IQGAP3, IQ motif containing GTPase activating protein 3 in Chlorocebus sabaeus

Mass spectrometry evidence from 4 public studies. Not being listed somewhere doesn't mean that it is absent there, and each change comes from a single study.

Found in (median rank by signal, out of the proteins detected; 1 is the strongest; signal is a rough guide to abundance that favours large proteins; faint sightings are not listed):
* COS-7 cells — rank 2000 of 7900 (1 study)
* Vero E6 cells — rank 2700 of 5100 (2 studies, 2600 to 2800)
* Vero E6 cells (Chlorocebus sabaeus with Severe acute respiratory syndrome coronavirus 2) — rank 3100 of 6100 (1 study)

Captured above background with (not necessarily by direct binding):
* anti-GFP pull-downs from transfected COS7 cells; GFP-Rac1 Q61L pull-down vs GFP alone: quantified only in Rac1 Q61L (n=3)
* anti-GFP pull-downs from transfected COS7 cells; GFP-Rac1 P29S/Q61L pull-down vs GFP alone: quantified only in Rac1 P29S/Q61L (n=3)